sarcoglycan, beta (dystrophin-associated glycoprotein) (sgcb), Danio rerio

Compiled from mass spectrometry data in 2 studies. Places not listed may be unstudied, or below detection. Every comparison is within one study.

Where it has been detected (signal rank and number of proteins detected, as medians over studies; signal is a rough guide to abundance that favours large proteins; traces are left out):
• ventricle | #1000 of 5000 (1 study)
• atrium | #1100 of 5300 (1 study)
• larval trunk | #1400 of 5700 (1 study)